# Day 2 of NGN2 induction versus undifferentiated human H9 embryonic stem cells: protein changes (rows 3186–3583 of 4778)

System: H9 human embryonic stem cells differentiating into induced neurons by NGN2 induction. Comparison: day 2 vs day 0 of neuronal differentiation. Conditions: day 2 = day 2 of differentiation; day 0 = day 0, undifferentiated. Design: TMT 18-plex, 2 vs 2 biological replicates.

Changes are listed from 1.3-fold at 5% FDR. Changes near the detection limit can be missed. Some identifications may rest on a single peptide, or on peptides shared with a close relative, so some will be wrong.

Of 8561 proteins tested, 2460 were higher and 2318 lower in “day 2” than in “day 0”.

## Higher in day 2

| gene | fold change | replicates agreeing | q |
| --- | --- | --- | --- |
| MAP3K1 | 1.6x | 2/2 | 1e-05 |
| ERH | 1.6x | 2/2 | 3e-05 |
| B2M | 1.6x | 2/2 | 0.0002 |
| TGIF2 | 1.6x | 2/2 | 0.01 |
| RBSN | 1.6x | 2/2 | 4e-05 |
| MAN1A2 | 1.6x | 2/2 | 0.001 |
| GNE | 1.6x | 2/2 | 1e-05 |
| SH3GLB2 | 1.6x | 2/2 | 1e-05 |
| NTAQ1 | 1.6x | 2/2 | 1e-05 |
| ZNF791 | 1.6x | 2/2 | 0.002 |
| THEM6 | 1.6x | 2/2 | 2e-05 |
| FRYL | 1.6x | 2/2 | 1e-05 |
| B3GALT6 | 1.6x | 2/2 | 7e-05 |
| SHMT1 | 1.6x | 2/2 | 1e-05 |
| GNB3 | 1.6x | 2/2 | 1e-05 |
| LRCH1 | 1.6x | 2/2 | 0.0004 |
| ZZEF1 | 1.6x | 2/2 | 1e-05 |
| GNPTG | 1.6x | 2/2 | 0.003 |
| ABL2 | 1.6x | 2/2 | 1e-05 |
| DNAJC24 | 1.6x | 2/2 | 5e-05 |
| IFT25 | 1.6x | 2/2 | 3e-05 |
| SUFU | 1.6x | 2/2 | 1e-05 |
| HEXD | 1.6x | 2/2 | 0.0002 |
| PPARD | 1.6x | 2/2 | 3e-05 |
| GBA1 | 1.6x | 2/2 | 2e-05 |
| ZNF592 | 1.6x | 2/2 | 3e-05 |
| VPS51 | 1.6x | 2/2 | 0.002 |
| COLGALT1 | 1.6x | 2/2 | 1e-05 |
| VASP | 1.6x | 2/2 | 2e-05 |
| STOML1 | 1.6x | 2/2 | 2e-05 |
| HEXIM1 | 1.6x | 2/2 | 0.0001 |
| MT-CO2 | 1.6x | 2/2 | 0.0003 |
| SLC12A6 | 1.6x | 2/2 | 1e-05 |
| MEX3C | 1.6x | 2/2 | 0.0003 |
| NUDT10 | 1.6x | 2/2 | 0.0002 |
| B3GLCT | 1.6x | 2/2 | 3e-05 |
| SEPTIN11 | 1.6x | 2/2 | 1e-05 |
| HOMER2 | 1.6x | 2/2 | 1e-05 |
| STRN3 | 1.6x | 2/2 | 1e-05 |
| DENND5B | 1.6x | 2/2 | 0.0003 |
| TMEM9B | 1.6x | 2/2 | 0.0007 |
| TMEM94 | 1.6x | 2/2 | 7e-05 |
| FN3K | 1.6x | 2/2 | 0.0003 |
| NCEH1 | 1.6x | 2/2 | 6e-05 |
| TBC1D2 | 1.6x | 2/2 | 0.0001 |
| JPT2 | 1.6x | 2/2 | 1e-05 |
| UFL1 | 1.6x | 2/2 | 1e-05 |
| IMPDH1 | 1.6x | 2/2 | 1e-05 |
| PTEN | 1.6x | 2/2 | 8e-05 |
| PRKAR2A | 1.6x | 2/2 | 1e-05 |
| KCNN1 | 1.6x | 2/2 | 0.008 |
| SENP5 | 1.6x | 2/2 | 4e-05 |
| KIF1B | 1.6x | 2/2 | 3e-05 |
| THEM4 | 1.6x | 2/2 | 2e-05 |
| HIRIP3 | 1.5x | 2/2 | 0.002 |
| SBDS | 1.5x | 2/2 | 1e-05 |
| AKR1C3 | 1.5x | 2/2 | 0.002 |
| FLRT3 | 1.5x | 2/2 | 0.009 |
| FXR2 | 1.5x | 2/2 | 6e-05 |
| GIT2 | 1.5x | 2/2 | 2e-05 |
| VTI1A | 1.5x | 2/2 | 0.0008 |
| CALM3 | 1.5x | 2/2 | 0.006 |
| VAMP4 | 1.5x | 2/2 | 0.0001 |
| NUSAP1 | 1.5x | 2/2 | 2e-05 |
| SEMA3C | 1.5x | 2/2 | 0.002 |
| GPR180 | 1.5x | 2/2 | 7e-05 |
| GREB1 | 1.5x | 2/2 | 0.002 |
| BACH1 | 1.5x | 2/2 | 2e-05 |
| REPS2 | 1.5x | 2/2 | 0.006 |
| STOM | 1.5x | 2/2 | 2e-05 |
| PARP16 | 1.5x | 2/2 | 6e-05 |
| TOM1 | 1.5x | 2/2 | 3e-05 |
| SLC39A7 | 1.5x | 2/2 | 0.001 |
| RADX | 1.5x | 2/2 | 0.001 |
| LSAMP | 1.5x | 2/2 | 0.002 |
| ISOC1 | 1.5x | 2/2 | 2e-05 |
| FUT8 | 1.5x | 2/2 | 0.0005 |
| CHST14 | 1.5x | 2/2 | 2e-05 |
| DDX6 | 1.5x | 2/2 | 0.0003 |
| SMARCA2 | 1.5x | 2/2 | 0.005 |
| VAPA | 1.5x | 2/2 | 6e-05 |
| LDLRAP1 | 1.5x | 2/2 | 2e-05 |
| FDXR | 1.5x | 2/2 | 2e-05 |
| IPO13 | 1.5x | 2/2 | 2e-05 |
| MTHFSD | 1.5x | 2/2 | 0.0001 |
| NPEPPS | 1.5x | 2/2 | 2e-05 |
| LIN54 | 1.5x | 2/2 | 0.0005 |
| ACSS3 | 1.5x | 2/2 | 2e-05 |
| MTMR1 | 1.5x | 2/2 | 2e-05 |
| CPLX2 | 1.5x | 2/2 | 0.002 |
| SZT2 | 1.5x | 2/2 | 0.002 |
| NFATC1 | 1.5x | 2/2 | 0.01 |
| AMOTL1 | 1.5x | 2/2 | 0.01 |
| NCCRP1 | 1.5x | 2/2 | 0.0008 |
| BCAS3 | 1.5x | 2/2 | 4e-05 |
| TMEM200A | 1.5x | 2/2 | 0.007 |
| GCFC2 | 1.5x | 2/2 | 2e-05 |
| DGAT1 | 1.5x | 2/2 | 0.0002 |
| MMAB | 1.5x | 2/2 | 4e-05 |
| ACADSB | 1.5x | 2/2 | 2e-05 |
| COMMD9 | 1.5x | 2/2 | 0.002 |
| GNB2 | 1.5x | 2/2 | 2e-05 |
| MAPRE2 | 1.5x | 2/2 | 2e-05 |
| MKRN2 | 1.5x | 2/2 | 2e-05 |
| FRA10AC1 | 1.5x | 2/2 | 0.0001 |
| TMED1 | 1.5x | 2/2 | 0.0002 |
| PCIF1 | 1.5x | 2/2 | 0.0001 |
| MTMR10 | 1.5x | 2/2 | 2e-05 |
| RYR1 | 1.5x | 2/2 | 9e-05 |
| TTC28 | 1.5x | 2/2 | 2e-05 |
| BBS7 | 1.5x | 2/2 | 4e-05 |
| SLC35B2 | 1.5x | 2/2 | 5e-05 |
| HIP1 | 1.5x | 2/2 | 0.0001 |
| PYGB | 1.5x | 2/2 | 2e-05 |
| WDR26 | 1.5x | 2/2 | 2e-05 |
| FTL | 1.5x | 2/2 | 0.002 |
| ABLIM1 | 1.5x | 2/2 | 8e-05 |
| MFSD14B | 1.5x | 2/2 | 0.0001 |
| PLIN2 | 1.5x | 2/2 | 2e-05 |
| SMPD3 | 1.5x | 2/2 | 0.01 |
| DGCR6L | 1.5x | 2/2 | 5e-05 |
| FBRS | 1.5x | 2/2 | 0.0006 |
| ATP8A2 | 1.5x | 2/2 | 9e-05 |
| GRM2 | 1.5x | 2/2 | 0.005 |
| NDUFA6 | 1.5x | 2/2 | 0.0003 |
| ATP2B1 | 1.5x | 2/2 | 2e-05 |
| AP1S1 | 1.5x | 2/2 | 2e-05 |
| ILVBL | 1.5x | 2/2 | 2e-05 |
| QSOX2 | 1.5x | 2/2 | 0.003 |
| SNX13 | 1.5x | 2/2 | 4e-05 |
| MECR | 1.5x | 2/2 | 0.0007 |
| RANBP17 | 1.5x | 2/2 | 3e-05 |
| PPP1R2 | 1.5x | 2/2 | 0.0004 |
| GPSM2 | 1.5x | 2/2 | 0.0002 |
| INPP4A | 1.5x | 2/2 | 0.0002 |
| HMGN5 | 1.5x | 2/2 | 2e-05 |
| AHNAK2 | 1.5x | 2/2 | 0.0001 |
| NDST1 | 1.5x | 2/2 | 5e-05 |
| SNX19 | 1.5x | 2/2 | 3e-05 |
| FDX1 | 1.5x | 2/2 | 5e-05 |
| SWAP70 | 1.5x | 2/2 | 2e-05 |
| SCPEP1 | 1.5x | 2/2 | 2e-05 |
| TOGARAM1 | 1.5x | 2/2 | 0.0009 |
| BCL2L2 | 1.5x | 2/2 | 8e-05 |
| SEC61G | 1.5x | 2/2 | 0.03 |
| KIRREL1 | 1.5x | 2/2 | 2e-05 |
| OSGEPL1 | 1.5x | 2/2 | 0.002 |
| DNAJC3 | 1.5x | 2/2 | 2e-05 |
| SEPTIN3 | 1.5x | 2/2 | 2e-05 |
| NCR3LG1 | 1.5x | 2/2 | 0.0001 |
| PPP3CC | 1.5x | 2/2 | 0.0003 |
| NT5C | 1.5x | 2/2 | 0.0004 |
| ESCO2 | 1.5x | 2/2 | 0.001 |
| ENTPD5 | 1.5x | 2/2 | 0.001 |
| TNFAIP3 | 1.5x | 2/2 | 0.005 |
| CLCN3 | 1.5x | 2/2 | 2e-05 |
| DSG3 | 1.5x | 2/2 | 0.02 |
| IDS | 1.5x | 2/2 | 0.01 |
| SNRNP27 | 1.5x | 2/2 | 0.004 |
| ARHGAP26 | 1.5x | 2/2 | 9e-05 |
| WASH2P | 1.5x | 2/2 | 2e-05 |
| BRSK2 | 1.5x | 2/2 | 3e-05 |
| CDAN1 | 1.5x | 2/2 | 0.0004 |
| PARVA | 1.5x | 2/2 | 2e-05 |
| KBTBD2 | 1.5x | 2/2 | 6e-05 |
| PHKB | 1.5x | 2/2 | 4e-05 |
| FNBP1 | 1.5x | 2/2 | 8e-05 |
| MAPK14 | 1.5x | 2/2 | 4e-05 |
| ATP6V1H | 1.5x | 2/2 | 2e-05 |
| SMIM12 | 1.5x | 2/2 | 0.002 |
| ATP11A | 1.5x | 2/2 | 3e-05 |
| CUL7 | 1.5x | 2/2 | 2e-05 |
| NF1 | 1.5x | 2/2 | 3e-05 |
| TBC1D23 | 1.5x | 2/2 | 3e-05 |
| AMIGO1 | 1.5x | 2/2 | 0.0006 |
| BACC1 | 1.5x | 2/2 | 8e-05 |
| XPC | 1.5x | 2/2 | 5e-05 |
| SETD5 | 1.5x | 2/2 | 0.0004 |
| NDRG3 | 1.5x | 2/2 | 2e-05 |
| DENND5A | 1.5x | 2/2 | 4e-05 |
| VPS37B | 1.5x | 2/2 | 2e-05 |
| DOCK7 | 1.5x | 2/2 | 2e-05 |
| COG4 | 1.5x | 2/2 | 2e-05 |
| FERRY3 | 1.5x | 2/2 | 4e-05 |
| NFATC3 | 1.5x | 2/2 | 0.0003 |
| CRLF3 | 1.5x | 2/2 | 3e-05 |
| TRIM21 | 1.5x | 2/2 | 4e-05 |
| EBAG9 | 1.5x | 2/2 | 3e-05 |
| SULT1C2 | 1.5x | 2/2 | 0.02 |
| ANPEP | 1.5x | 2/2 | 2e-05 |
| CNTFR | 1.5x | 2/2 | 0.003 |
| BPNT2 | 1.5x | 2/2 | 2e-05 |
| ACHE | 1.5x | 2/2 | 0.001 |
| CDH4 | 1.5x | 2/2 | 0.0006 |
| C10orf53 | 1.5x | 2/2 | 0.0006 |
| DCTN1 | 1.5x | 2/2 | 2e-05 |
| KLHL11 | 1.5x | 2/2 | 0.0001 |
| ELAVL4 | 1.5x | 2/2 | 0.0002 |
| CPNE3 | 1.5x | 2/2 | 9e-05 |

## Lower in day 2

| gene | fold change | replicates agreeing | q |
| --- | --- | --- | --- |
| EEF1A2 | 1.5x | 2/2 | 2e-05 |
| NUP62 | 1.5x | 2/2 | 6e-05 |
| HMGB3 | 1.5x | 2/2 | 2e-05 |
| CENPU | 1.5x | 2/2 | 5e-05 |
| H1-5 | 1.5x | 2/2 | 3e-05 |
| AOX1 | 1.5x | 2/2 | 3e-05 |
| POM121C | 1.5x | 2/2 | 0.0002 |
| PTGES2 | 1.5x | 2/2 | 2e-05 |
| EEF1E1 | 1.5x | 2/2 | 2e-05 |
| MEMO1 | 1.5x | 2/2 | 2e-05 |
| EMB | 1.5x | 2/2 | 2e-05 |
| DIRAS1 | 1.5x | 2/2 | 0.003 |
| NUP93 | 1.5x | 2/2 | 2e-05 |
| ZSWIM1 | 1.5x | 2/2 | 0.0003 |
| TMEM39A | 1.5x | 2/2 | 0.0001 |
| ARPC1B | 1.5x | 2/2 | 3e-05 |
| MRI1 | 1.5x | 2/2 | 2e-05 |
| RPL17 | 1.5x | 2/2 | 2e-05 |
| TNFAIP8 | 1.5x | 2/2 | 0.0002 |
| PTPN9 | 1.5x | 2/2 | 5e-05 |
| POP1 | 1.5x | 2/2 | 3e-05 |
| KTN1 | 1.5x | 2/2 | 3e-05 |
| SOX4 | 1.5x | 2/2 | 0.0007 |
| SS18 | 1.5x | 2/2 | 0.01 |
| LIG3 | 1.5x | 2/2 | 3e-05 |
| SARAF | 1.5x | 2/2 | 0.0002 |
| FAM168B | 1.5x | 2/2 | 0.003 |
| CAMSAP3 | 1.5x | 2/2 | 6e-05 |
| HAUS2 | 1.5x | 2/2 | 0.0002 |
| RAD51AP1 | 1.5x | 2/2 | 0.001 |
| EEF2 | 1.5x | 2/2 | 3e-05 |
| AKIRIN2 | 1.5x | 2/2 | 0.0004 |
| DEPDC1 | 1.5x | 2/2 | 0.0001 |
| KBTBD8 | 1.5x | 2/2 | 6e-05 |
| CASP8AP2 | 1.5x | 2/2 | 0.003 |
| YJU2 | 1.5x | 2/2 | 6e-05 |
| METTL5 | 1.5x | 2/2 | 8e-05 |
| EDC4 | 1.5x | 2/2 | 3e-05 |
| ZNF638 | 1.5x | 2/2 | 3e-05 |
| RPS11 | 1.5x | 2/2 | 3e-05 |
| DNAJB12 | 1.5x | 2/2 | 6e-05 |
| ANKRD52 | 1.5x | 2/2 | 0.0002 |
| IGF2BP3 | 1.5x | 2/2 | 0.0002 |
| CBLL1 | 1.5x | 2/2 | 0.0008 |
| ARHGEF10 | 1.5x | 2/2 | 9e-05 |
| GLRX3 | 1.5x | 2/2 | 3e-05 |
| INSR | 1.5x | 2/2 | 3e-05 |
| EHBP1 | 1.5x | 2/2 | 3e-05 |
| PUM1 | 1.5x | 2/2 | 3e-05 |
| UTP25 | 1.5x | 2/2 | 3e-05 |
| EEF1A1 | 1.5x | 2/2 | 3e-05 |
| TARBP1 | 1.5x | 2/2 | 0.02 |
| DDX11 | 1.5x | 2/2 | 6e-05 |
| DRG1 | 1.5x | 2/2 | 3e-05 |
| CHST11 | 1.5x | 2/2 | 0.003 |
| SNRNP200 | 1.5x | 2/2 | 3e-05 |
| INSM1 | 1.5x | 2/2 | 0.02 |
| AHI1 | 1.5x | 2/2 | 0.0005 |
| SRXN1 | 1.5x | 2/2 | 0.0001 |
| DBI | 1.5x | 2/2 | 0.03 |
| C12orf60 | 1.5x | 2/2 | 0.001 |
| HNRNPDL | 1.5x | 2/2 | 0.0002 |
| RPF1 | 1.5x | 2/2 | 4e-05 |
| DNAJC21 | 1.5x | 2/2 | 4e-05 |
| GTF2H3 | 1.5x | 2/2 | 0.0002 |
| CFAP97 | 1.5x | 2/2 | 0.0006 |
| PFAS | 1.5x | 2/2 | 3e-05 |
| MRPS28 | 1.5x | 2/2 | 4e-05 |
| DNTTIP1 | 1.5x | 2/2 | 3e-05 |
| ADSS2 | 1.5x | 2/2 | 3e-05 |
| SNAP25 | 1.5x | 2/2 | 0.003 |
| ZNF3 | 1.5x | 2/2 | 0.002 |
| CNTN2 | 1.5x | 2/2 | 0.002 |
| RPUSD3 | 1.5x | 2/2 | 6e-05 |
| TXNDC9 | 1.5x | 2/2 | 6e-05 |
| TRMT6 | 1.5x | 2/2 | 0.0002 |
| AP1G2 | 1.5x | 2/2 | 0.001 |
| CGNL1 | 1.5x | 2/2 | 3e-05 |
| SNUPN | 1.5x | 2/2 | 0.0002 |
| SLC15A4 | 1.5x | 2/2 | 0.0001 |
| CCDC71 | 1.5x | 2/2 | 0.002 |
| THADA | 1.5x | 2/2 | 3e-05 |
| MAP3K5 | 1.5x | 2/2 | 0.0009 |
| CCNL1 | 1.5x | 2/2 | 7e-05 |
| FBXO2 | 1.5x | 2/2 | 3e-05 |
| CTCF | 1.5x | 2/2 | 0.0001 |
| LMNA | 1.5x | 2/2 | 3e-05 |
| POLR2D | 1.5x | 2/2 | 0.0004 |
| HIF1A | 1.5x | 2/2 | 0.02 |
| RPUSD4 | 1.5x | 2/2 | 3e-05 |
| TNPO3 | 1.5x | 2/2 | 3e-05 |
| NUP43 | 1.5x | 2/2 | 0.0002 |
| RHEB | 1.5x | 2/2 | 3e-05 |
| KIF14 | 1.5x | 2/2 | 3e-05 |
| B4GALNT4 | 1.5x | 2/2 | 0.002 |
| RPL7A | 1.5x | 2/2 | 3e-05 |
| BICD1 | 1.4x | 2/2 | 3e-05 |
| MED10 | 1.4x | 2/2 | 0.001 |
| BCKDK | 1.4x | 2/2 | 0.0006 |
| IREB2 | 1.4x | 2/2 | 5e-05 |
| ARRB1 | 1.4x | 2/2 | 0.001 |
| FBXL19 | 1.4x | 2/2 | 0.0003 |
| PTK2B | 1.4x | 2/2 | 0.002 |
| SERPINH1 | 1.4x | 2/2 | 5e-05 |
| TBCA | 1.4x | 2/2 | 3e-05 |
| APOE | 1.4x | 2/2 | 4e-05 |
| PRPF8 | 1.4x | 2/2 | 3e-05 |
| S100PBP | 1.4x | 2/2 | 0.0003 |
| MTARC2 | 1.4x | 2/2 | 4e-05 |
| TFAM | 1.4x | 2/2 | 7e-05 |
| RPL35A | 1.4x | 2/2 | 3e-05 |
| SRCAP | 1.4x | 2/2 | 0.0001 |
| POLR2E | 1.4x | 2/2 | 0.0001 |
| RPL34 | 1.4x | 2/2 | 4e-05 |
| OGFOD2 | 1.4x | 2/2 | 0.0003 |
| GLUL | 1.4x | 2/2 | 6e-05 |
| SHISA2 | 1.4x | 2/2 | 0.0005 |
| TUBE1 | 1.4x | 2/2 | 7e-05 |
| RPS17 | 1.4x | 2/2 | 4e-05 |
| SEC24D | 1.4x | 2/2 | 4e-05 |
| WDR77 | 1.4x | 2/2 | 6e-05 |
| GUF1 | 1.4x | 2/2 | 5e-05 |
| SLC16A1 | 1.4x | 2/2 | 9e-05 |
| PAPOLG | 1.4x | 2/2 | 4e-05 |
| MMACHC | 1.4x | 2/2 | 0.001 |
| EPHA10 | 1.4x | 2/2 | 0.0009 |
| NAA15 | 1.4x | 2/2 | 4e-05 |
| PET100 | 1.4x | 2/2 | 9e-05 |
| MEX3A | 1.4x | 2/2 | 4e-05 |
| POLR3D | 1.4x | 2/2 | 0.0001 |
| HNRNPH3 | 1.4x | 2/2 | 6e-05 |
| FMNL1 | 1.4x | 2/2 | 0.006 |
| NUMB | 1.4x | 2/2 | 0.001 |
| TTLL5 | 1.4x | 2/2 | 0.0008 |
| NUP37 | 1.4x | 2/2 | 0.0001 |
| GSR | 1.4x | 2/2 | 0.0001 |
| STAU1 | 1.4x | 2/2 | 4e-05 |
| CCNA2 | 1.4x | 2/2 | 4e-05 |
| CHD4 | 1.4x | 2/2 | 4e-05 |
| WDCP | 1.4x | 2/2 | 4e-05 |
| ANKRD10 | 1.4x | 2/2 | 6e-05 |
| YAP1 | 1.4x | 2/2 | 7e-05 |
| SF3B6 | 1.4x | 2/2 | 0.0004 |
| DLGAP5 | 1.4x | 2/2 | 4e-05 |
| MUL1 | 1.4x | 2/2 | 0.001 |
| PIK3R4 | 1.4x | 2/2 | 4e-05 |
| PPID | 1.4x | 2/2 | 4e-05 |
| PHB1 | 1.4x | 2/2 | 4e-05 |
| MAX | 1.4x | 2/2 | 5e-05 |
| PCF11 | 1.4x | 2/2 | 4e-05 |
| USP37 | 1.4x | 2/2 | 4e-05 |
| GFOD2 | 1.4x | 2/2 | 0.001 |
| LSR | 1.4x | 2/2 | 0.002 |
| REV1 | 1.4x | 2/2 | 0.0001 |
| MTAP | 1.4x | 2/2 | 4e-05 |
| CARHSP1 | 1.4x | 2/2 | 0.0001 |
| TSHZ3 | 1.4x | 2/2 | 0.04 |
| DLG5 | 1.4x | 2/2 | 0.004 |
| MAN1B1 | 1.4x | 2/2 | 0.0007 |
| DPYS | 1.4x | 2/2 | 0.04 |
| MRS2 | 1.4x | 2/2 | 6e-05 |
| SETDB1 | 1.4x | 2/2 | 0.0001 |
| TIMM29 | 1.4x | 2/2 | 0.0006 |
| CPSF1 | 1.4x | 2/2 | 4e-05 |
| IFT81 | 1.4x | 2/2 | 4e-05 |
| EIF3F | 1.4x | 2/2 | 8e-05 |
| BICRA | 1.4x | 2/2 | 0.001 |
| BORA | 1.4x | 2/2 | 0.0002 |
| RPL31 | 1.4x | 2/2 | 5e-05 |
| AP3M1 | 1.4x | 2/2 | 0.001 |
| IMP4 | 1.4x | 2/2 | 0.0001 |
| STRAP | 1.4x | 2/2 | 4e-05 |
| TCF20 | 1.4x | 2/2 | 0.0007 |
| ISYNA1 | 1.4x | 2/2 | 4e-05 |
| RBM6 | 1.4x | 2/2 | 5e-05 |
| MRPS23 | 1.4x | 2/2 | 4e-05 |
| GTF2F1 | 1.4x | 2/2 | 4e-05 |
| SNRPA1 | 1.4x | 2/2 | 4e-05 |
| NDUFAF2 | 1.4x | 2/2 | 9e-05 |
| ZCCHC9 | 1.4x | 2/2 | 5e-05 |
| IGDCC3 | 1.4x | 2/2 | 0.006 |
| IGF2R | 1.4x | 2/2 | 4e-05 |
| GDAP1L1 | 1.4x | 2/2 | 0.003 |
| FAM193B | 1.4x | 2/2 | 0.0002 |
| SPAG5 | 1.4x | 2/2 | 4e-05 |
| NOPCHAP1 | 1.4x | 2/2 | 0.001 |
| HIP1R | 1.4x | 2/2 | 4e-05 |
| TPRG1L | 1.4x | 2/2 | 0.0007 |
| KIF21A | 1.4x | 2/2 | 4e-05 |
| RARS1 | 1.4x | 2/2 | 4e-05 |
| CROCC | 1.4x | 2/2 | 5e-05 |
| IMPDH2 | 1.4x | 2/2 | 0.0007 |
| RPS23 | 1.4x | 2/2 | 4e-05 |
| NEFH | 1.4x | 2/2 | 0.0004 |
| DES | 1.4x | 2/2 | 0.0003 |
| CTSC | 1.4x | 2/2 | 0.0008 |
| MAP2K6 | 1.4x | 2/2 | 4e-05 |
| GLDC | 1.4x | 2/2 | 6e-05 |
| L3MBTL2 | 1.4x | 2/2 | 0.0004 |